== Aspartylphenylalanine ==

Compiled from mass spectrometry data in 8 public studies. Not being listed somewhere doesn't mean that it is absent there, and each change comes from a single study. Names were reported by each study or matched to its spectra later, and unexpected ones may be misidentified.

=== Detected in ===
urine (Homo sapiens): 2 studies
blood plasma (Homo sapiens): 1 study
blood serum (Homo sapiens): 1 study
liver (Homo sapiens): 1 study
blood serum (Mus musculus): 1 study
kidney (Mus musculus): 1 study
liver (Mus musculus): 1 study
feces (Mus musculus): 1 study

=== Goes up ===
grain-based chow vs low-fiber purified diet, both with anti-PD-1 [feces of female C57BL/6J mice bearing subcutaneous tumors]: 1.9-fold (n=6)
anoxia (0.1% O2) vs normoxia (21% O2) [human HCT-116 colorectal cancer cells, aqueous-phase metabolite extract]: 4.2-fold (n=10)
anoxia (0.1% O2) vs hypoxia (2% O2) [human HCT-116 colorectal cancer cells, aqueous-phase metabolite extract]: 2.5-fold (n=10)